## Effect of epithelial Dhps deletion on colonic epithelial cells of Citrobacter rodentium-infected mice

Colonic epithelial cells were isolated from mice lacking Dhps in the intestinal epithelium (Villin-Cre) and from Dhps-floxed controls, both infected with Citrobacter rodentium for 14 days. DHPS catalyses the spermidine-dependent first step of eIF5A hypusination, and hypusinated eIF5A is needed to translate certain mRNAs, including some encoding detoxification enzymes. Mice without epithelial Dhps carry more bacteria and develop worse colitis.

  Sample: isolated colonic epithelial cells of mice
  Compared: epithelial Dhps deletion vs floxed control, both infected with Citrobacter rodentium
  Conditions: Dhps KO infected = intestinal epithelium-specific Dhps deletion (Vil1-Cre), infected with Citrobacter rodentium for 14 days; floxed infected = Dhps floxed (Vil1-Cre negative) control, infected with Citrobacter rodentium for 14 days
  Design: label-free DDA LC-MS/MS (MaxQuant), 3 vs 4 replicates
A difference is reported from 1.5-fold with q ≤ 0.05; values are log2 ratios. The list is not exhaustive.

Of 3028 proteins tested, 115 were higher and 141 lower in “Dhps KO infected” than in “floxed infected”.

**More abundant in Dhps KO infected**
  Patj	+4.8, 3/3 agree
  Dab2ip	+4.5, 3/3 agree
  S100a9	+3.7, 3/3 agree
  Anxa8	+3.5, 3/3 agree
  Hectd1	+3.5, 3/3 agree
  Ido1	+3.2, 3/3 agree
  Mrpl57	+3.1, 2/2 agree
  Tgm2	+3.1, 3/3 agree
  Casp7	+3.1, 3/3 agree
  Dhrs9	+3.0, 3/3 agree
  Ppl	+2.9, 2/2 agree
  Ak4	+2.9, 3/3 agree
  Itgav	+2.9, 3/3 agree
  Duoxa2	+2.9, 3/3 agree
  Clca4a	+2.8, 3/3 agree
  Reg3b	+2.8, 3/3 agree
  Gna14	+2.7, 3/3 agree
  Exosc10	+2.6, 3/3 agree
  Stom	+2.6, 3/3 agree
  Fga	+2.6, 3/3 agree
  Gk	+2.6, 3/3 agree
  Clu	+2.5, 3/3 agree
  Prom1	+2.5, 3/3 agree
  Lmf2	+2.3, 3/3 agree
  Specc1l	+2.3, 3/3 agree
  Reg3g	+2.3, 3/3 agree
  Tars1	+2.2, 3/3 agree
  Capg	+2.2, 3/3 agree
  Xdh	+2.1, 3/3 agree
  Pgap1	+2.1, 3/3 agree
  Hbb-b1	+1.9, 3/3 agree
  Ankrd22	+1.9, 3/3 agree
  Hba	+1.8, 3/3 agree
  Hmgcs1	+1.7, 3/3 agree
  Gusb	+1.7, 3/3 agree
  Arhgef10l	+1.7, 3/3 agree
  Acot9/Acot10	+1.7, 3/3 agree
  Ripk3	+1.7, 3/3 agree
  Myof	+1.5, 3/3 agree
  Slc39a4	+1.4, 3/3 agree
  Hk2	+1.4, 3/3 agree
  Neu1	+1.4, 3/3 agree
  Mboat1	+1.4, 3/3 agree
  S100a16	+1.4, 3/3 agree
  Cds1	+1.3, 3/3 agree
  Myo1e	+1.3, 3/3 agree
  Anxa1	+1.3, 3/3 agree
  Fdft1	+1.2, 3/3 agree
  Cwh43	+1.2, 3/3 agree
  Atp12a	+1.2, 3/3 agree
  Msmo1	+1.2, 3/3 agree
  Epb41l2	+1.2, 3/3 agree
  Slc44a4	+1.2, 3/3 agree
  Lyar	+1.2, 3/3 agree
  Agpat2	+1.2, 3/3 agree
  Arpc5l	+1.2, 3/3 agree
  S100a14	+1.1, 3/3 agree
  Zg16	+1.1, 3/3 agree
  Sqle	+1.1, 3/3 agree
  Atp6v1e1	+1.1, 3/3 agree
  Usp14	+1.1, 3/3 agree
  St3gal4	+1.0, 3/3 agree
  Slc2a1	+1.0, 3/3 agree
  Cd47	+1.0, 3/3 agree
  Myo18a	+1.0, 3/3 agree
  Lrrc1	+1.0, 3/3 agree
  Pgam5	+1.0, 3/3 agree
  Rtn4	+1.0, 3/3 agree
  Ero1a	+1.0, 3/3 agree
  Agps	+1.0, 3/3 agree
  Tmem43	+1.0, 3/3 agree
  Anxa2	+0.9, 3/3 agree
  Lss	+0.9, 3/3 agree
  Cav1	+0.9, 3/3 agree
  Gprc5a	+0.9, 3/3 agree
  Twf1	+0.9, 3/3 agree
  Ube2k	+0.9, 3/3 agree
  Chmp4b	+0.9, 3/3 agree
  Tmem45b	+0.9, 3/3 agree
  Cers2	+0.9, 3/3 agree
  Ctsz	+0.8, 3/3 agree
  G6pdx	+0.8, 3/3 agree
  Krt20	+0.8, 3/3 agree
  Myo7b	+0.8, 3/3 agree
  Efhd2	+0.8, 3/3 agree
  Vim	+0.8, 3/3 agree
  Postn	+0.8, 3/3 agree
  Ncstn	+0.8, 3/3 agree
  Arpc2	+0.8, 3/3 agree
  Lgals3	+0.8, 3/3 agree
  Serpinb5	+0.8, 3/3 agree
  Shmt2	+0.8, 3/3 agree
  Muc13	+0.7, 3/3 agree
  Actr3	+0.7, 3/3 agree
  Cyp51a1	+0.7, 3/3 agree
  Fam83h	+0.7, 3/3 agree
  Tjp2	+0.7, 3/3 agree
  Lamp1	+0.7, 3/3 agree
  Myo6	+0.7, 3/3 agree
  Myh9	+0.6, 3/3 agree
  Itpr3	+0.6, 3/3 agree
  Mvp	+0.6, 3/3 agree
  Myo5b	+0.6, 3/3 agree
  Plec	+0.6, 3/3 agree
  Hmox2	+0.6, 3/3 agree
  Psmc5	+0.6, 3/3 agree
  Mthfd1l	+0.6, 3/3 agree
  Pkm	+0.6, 3/3 agree
  Tspo	+0.6, 3/3 agree
  Myh14	+0.6, 3/3 agree
  Lgals4	+0.6, 3/3 agree

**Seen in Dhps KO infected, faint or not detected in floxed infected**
  Slpi	3/3 replicates
  Abca1	3/3 replicates
  Mpo	3/3 replicates
  Ly6d	3/3 replicates

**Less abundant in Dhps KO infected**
  Sult1a1	-3.7, 3/3 agree
  Otc	-3.3, 3/3 agree
  Selenom	-3.2, 2/2 agree
  Ugt2b17	-3.2, 2/2 agree
  Ces1	-3.1, 3/3 agree
  Coa7	-3.0, 3/3 agree
  Ces1d	-3.0, 3/3 agree
  Ppp1r1b	-2.9, 3/3 agree
  Galnt5	-2.8, 3/3 agree
  Tmtc3	-2.6, 3/3 agree
  Elapor1	-2.5, 3/3 agree
  Adck5	-2.5, 3/3 agree
  Pdcd4	-2.3, 3/3 agree
  Ces1f	-2.2, 3/3 agree
  Klk1	-2.2, 3/3 agree
  Pycr1	-2.2, 2/2 agree
  Gsdmc2	-2.2, 3/3 agree
  Mindy1	-2.1, 3/3 agree
  Mlycd	-2.1, 3/3 agree
  Zw10	-2.0, 3/3 agree
  Ces1e	-2.0, 2/2 agree
  Lpgat1	-1.9, 3/3 agree
  Ces2a	-1.9, 3/3 agree
  Arfgap1	-1.9, 2/2 agree
  Aadac	-1.9, 3/3 agree
  Hao2	-1.9, 3/3 agree
  Gcc2	-1.9, 3/3 agree
  Nlrp6	-1.9, 3/3 agree
  Pml	-1.8, 3/3 agree
  Cyp2c55	-1.7, 3/3 agree
  Myl9	-1.7, 3/3 agree
  Sord	-1.7, 2/2 agree
  Sult1c2	-1.7, 3/3 agree
  Rtn4ip1	-1.6, 3/3 agree
  Pm20d1	-1.6, 3/3 agree
  Selenbp1/Selenbp2	-1.6, 3/3 agree
  Cnbp	-1.6, 3/3 agree
  Retsat	-1.6, 3/3 agree
  Ndufaf3	-1.6, 2/2 agree
  Prcp	-1.5, 3/3 agree
  Setdb1	-1.5, 2/2 agree
  Tvp23b	-1.5, 3/3 agree
  Psip1	-1.5, 3/3 agree
  Hmgcs2	-1.4, 3/3 agree
  B4galnt1	-1.4, 3/3 agree
  Gstm1	-1.4, 3/3 agree
  Cd2ap	-1.4, 3/3 agree
  Galnt10	-1.4, 3/3 agree
  Fahd1	-1.3, 3/3 agree
  Clca1	-1.3, 3/3 agree
  Abat	-1.3, 3/3 agree
  Pde2a	-1.3, 3/3 agree
  Myo1b	-1.3, 3/3 agree
  Gorasp2	-1.3, 3/3 agree
  Sgsm3	-1.3, 3/3 agree
  Tmt1b	-1.3, 3/3 agree
  Isoc2a	-1.3, 3/3 agree
  Gstt3	-1.3, 3/3 agree
  Myh11	-1.2, 3/3 agree
  Ugt1a1/Ugt1a2	-1.2, 3/3 agree
  Fdxr	-1.2, 3/3 agree
  Aldh1b1	-1.2, 3/3 agree
  Puf60	-1.2, 3/3 agree
  Galnt6	-1.2, 3/3 agree
  Tmed3	-1.2, 3/3 agree
  Oat	-1.2, 3/3 agree
  Gcnt3	-1.2, 3/3 agree
  Chid1	-1.2, 3/3 agree
  Chgb	-1.2, 3/3 agree
  Fbp2	-1.1, 3/3 agree
  Acsm3	-1.1, 3/3 agree
  Ugdh	-1.1, 3/3 agree
  Cbr4	-1.1, 3/3 agree
  Slc25a35	-1.1, 3/3 agree
  Pcca	-1.1, 3/3 agree
  Mrpl58	-1.1, 3/3 agree
  Yipf1	-1.1, 3/3 agree
  Cpq	-1.0, 3/3 agree
  Aldh4a1	-1.0, 3/3 agree
  Tgoln1/Tgoln2	-1.0, 3/3 agree
  Ivd	-1.0, 3/3 agree
  Znf22	-1.0, 3/3 agree
  Bphl	-1.0, 3/3 agree
  Fmo5	-1.0, 3/3 agree
  Nceh1	-1.0, 3/3 agree
  Hsd3b3/Hsd3b6	-0.9, 3/3 agree
  Ndufa7	-0.9, 3/3 agree
  Bcat2	-0.9, 3/3 agree
  Hid1	-0.9, 3/3 agree
  Akr1a1	-0.9, 3/3 agree
  Scin	-0.9, 3/3 agree
  Ndufb8	-0.9, 3/3 agree
  Agr2	-0.9, 3/3 agree
  Acaa2	-0.9, 3/3 agree
  Mdh1	-0.9, 3/3 agree
  Golph3l	-0.9, 3/3 agree
  Aldh6a1	-0.9, 3/3 agree
  Acsf2	-0.9, 3/3 agree
  Fam3d	-0.8, 3/3 agree
  Pdxdc1	-0.8, 3/3 agree
  Clybl	-0.8, 3/3 agree
  Naxd	-0.8, 3/3 agree
  Uso1	-0.8, 3/3 agree
  Entpd5	-0.8, 3/3 agree
  Fermt2	-0.8, 3/3 agree
  Ndufa11	-0.8, 3/3 agree
  Ugt1a6	-0.8, 3/3 agree
  Galnt7	-0.8, 3/3 agree
  Golga5	-0.8, 3/3 agree
  B4galnt2	-0.8, 3/3 agree
  Tpd52	-0.8, 3/3 agree
  Ndufv1	-0.7, 3/3 agree
  Ugt1a7	-0.7, 3/3 agree
  Gstk1	-0.7, 3/3 agree
  Cyp2s1	-0.7, 3/3 agree
  Pdia5	-0.7, 3/3 agree
  Tst	-0.7, 3/3 agree
  Ndufa4	-0.7, 3/3 agree
  Asph	-0.7, 3/3 agree
  Ndufs7	-0.7, 3/3 agree
  Txndc5	-0.7, 3/3 agree
  Galnt4	-0.7, 3/3 agree
  Ppif	-0.7, 3/3 agree
  C1galt1c1	-0.7, 3/3 agree
  Ndufb9	-0.7, 3/3 agree
  Sdha	-0.7, 3/3 agree
  Hibch	-0.6, 3/3 agree
  Etfdh	-0.6, 3/3 agree
  Slc35a1	-0.6, 3/3 agree
  Hadh	-0.6, 3/3 agree
  Ssb	-0.6, 3/3 agree
  Mylk	-0.6, 3/3 agree
  Ndufa5	-0.6, 3/3 agree
  Slc26a2	-0.6, 3/3 agree
  C1galt1	-0.6, 3/3 agree
  Hnrnpl	-0.6, 3/3 agree
  Ndufb4	-0.6, 3/3 agree
  Sdhb	-0.6, 3/3 agree
  Decr1	-0.6, 3/3 agree
  St6galnac6	-0.6, 3/3 agree
  Hibadh	-0.6, 3/3 agree

Antimicrobial and inflammatory proteins are higher, including Reg3b, Reg3g, Duoxa2 and Ido1. Drug- and xenobiotic-metabolizing enzymes are lower, including several carboxylesterases, Sult1a1 and Ugt2b17, as is ornithine transcarbamylase. Myeloperoxidase, S100a9 and fibrinogen probably come from neutrophils and plasma in the inflamed mucosa carried over into the cell preparation, so part of the difference reflects the more severe disease, not only loss of hypusination.